## Homo sapiens COL23A1 (Collagen alpha-1(XXIII) chain) [Q86Y22]

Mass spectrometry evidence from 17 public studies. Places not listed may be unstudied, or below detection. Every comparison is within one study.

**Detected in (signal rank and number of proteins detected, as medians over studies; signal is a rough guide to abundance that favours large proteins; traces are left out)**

GSC456 glioblastoma stem cells [no. 1800 of 7000 (1 study)]
cartilage chondrocytes [no. 1400 of 3100 (1 study)]
interventricular septum [no. 2200 of 5400 (1 study)]
MRC-5 cells (Homo sapiens with Simian adenovirus Y25 with Severe acute respiratory syndrome coronavirus 2) [no. 3100 of 5900 (1 study)]
pericytes [no. 3300 of 6500 (1 study)]
MRC-5 cells [no. 3300 of 5900 (1 study)]
midbrain organoids [no. 3500 of 6300 (1 study)]
A2780 cells [no. 3700 of 7300 (1 study)]
pericytes (Homo sapiens with Severe acute respiratory syndrome coronavirus 2) [no. 4300 of 6500 (1 study)]
pericytes (Homo sapiens with Human immunodeficiency virus 1 with Severe acute respiratory syndrome coronavirus 2) [no. 4300 of 6500 (1 study)]
iPSC-derived cardiomyocytes [no. 6500 of 11000 (1 study)]

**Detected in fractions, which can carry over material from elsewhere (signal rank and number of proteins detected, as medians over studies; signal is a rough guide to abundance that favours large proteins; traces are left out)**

K562 cells, mitochondria [no. 850 of 3100 (1 study)]

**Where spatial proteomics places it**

endoplasmic reticulum (UniProt gives cell membrane) [THP-1 cells]

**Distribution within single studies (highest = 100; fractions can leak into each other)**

Kasumi-10 cells 100, RCH-ACV cells 23, MOLT-14 cells 20, COG-LL-356h cells 18, down to MOLT-17 cells 10

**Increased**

high-grade (degraded) vs low-grade (intact) cartilage from the same patients [chondrocytes freshly isolated from knee cartilage of people with osteoarthritis]: 2-fold (n=68)
iPSC 201B7 vs parental dermal fibroblasts [human induced pluripotent stem cells 201B7 vs human dermal fibroblasts HDF1388 in culture]: quantified only in iPSC (n=3)
10 µM TBBPA vs DMSO (8 days) [in vitro differentiated human SGBS adipocytes]: 1.5-fold (n=4)
2-bromopalmitate vs DMSO vehicle [PMA-differentiated human THP-1 macrophages stimulated with LPS and IFNγ for 3 h]: 1.5-fold (n=3)
aging vs control [human WI-38 fibroblast cells]: 2-fold

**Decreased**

day 7 of neuronal induction vs undifferentiated iPSCs [human iPSC-derived cells carrying doxycycline-inducible NGN2, cultured feeder-free]: quantified only in iPSC (n=3)
day 14 of neuronal induction vs undifferentiated iPSCs [human iPSC-derived cells carrying doxycycline-inducible NGN2, cultured feeder-free]: quantified only in iPSC (n=3)
2 days after wounding vs 1 day after wounding [full-thickness skin biopsies from leg wounds of healthy older adults]: 3.4-fold (n=14)
7 days after wounding vs 1 day after wounding [full-thickness skin biopsies from leg wounds of healthy older adults]: 3.9-fold (n=14)